# Mus musculus Trpm5 (Transient receptor potential cation channel subfamily M member 5)

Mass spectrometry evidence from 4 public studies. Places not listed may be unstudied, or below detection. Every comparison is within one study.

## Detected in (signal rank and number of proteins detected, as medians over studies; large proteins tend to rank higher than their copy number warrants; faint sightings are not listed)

epididymal white adipose tissue [rank 2700 of 5900 (2 studies, 2100 to 3300)]

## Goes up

bleomycin (21 days) vs PBS, in wild type [lung of adult C57BL/6J mice]: 1.6-fold (n=3)
cold (5 °C) vs thermoneutral (30 °C), 3 weeks [subcutaneous white adipose tissue of male C57BL/6J mice]: 2.4-fold (n=5)

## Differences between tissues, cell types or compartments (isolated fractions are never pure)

cTECs vs mTECs [Mus musculus]: 3.7-fold lower (n=3)